# Gallus gallus WD repeat domain 33 (WDR33)

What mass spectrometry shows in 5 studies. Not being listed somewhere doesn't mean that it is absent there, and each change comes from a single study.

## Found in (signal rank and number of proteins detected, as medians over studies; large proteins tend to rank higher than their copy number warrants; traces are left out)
  midbrain | #1300 of 5800 (1 study)
  DT40 cells | #2400 of 6100 (1 study)
  chondrogenic micromass culture | #3500 of 5900 (1 study)
  liver | #3500 of 5300 (1 study)

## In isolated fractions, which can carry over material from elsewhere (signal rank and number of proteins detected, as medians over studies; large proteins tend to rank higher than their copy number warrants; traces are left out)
  DT40 cells, chromatin | #1200 of 4200 (1 study)